# Cullin-1, putative (PF3D7_0811000) in Plasmodium falciparum

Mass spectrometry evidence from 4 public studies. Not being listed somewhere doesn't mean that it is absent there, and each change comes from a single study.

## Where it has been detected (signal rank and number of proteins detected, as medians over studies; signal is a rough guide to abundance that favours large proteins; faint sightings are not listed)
- stage V gametocytes: no. 810 of 2300 (1 study)
- cultured cells: no. 1700 of 3900 (2 studies, 1500 to 2000)
- gametocytes: no. 1900 of 4300 (1 study)
- asexual blood stage (Plasmodium falciparum with Homo sapiens): no. 2700 of 5900 (1 study)

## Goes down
- GID2 knockout vs wild type — Plasmodium falciparum parasites in cultured human red blood cells, whole cell lysate — 2-fold (n=5)
- rapamycin-induced RBX1 knockout vs DMSO, harvested at 36 h — asexual blood-stage Plasmodium falciparum 3D7 RBX1-HA DiCre parasites — 2.7-fold (n=5)
- rapamycin-induced RBX1 knockout vs DMSO, harvested at 44 h — asexual blood-stage Plasmodium falciparum 3D7 RBX1-HA DiCre parasites — 1.8-fold (n=5)
- DPL deletion vs wild type, day 9 — Plasmodium falciparum IGP2 gametocytes in cultured human red blood cells — 1.7-fold (n=4)
- DPL deletion vs wild type, day 12 — Plasmodium falciparum IGP2 gametocytes in cultured human red blood cells — 2.1-fold (n=4)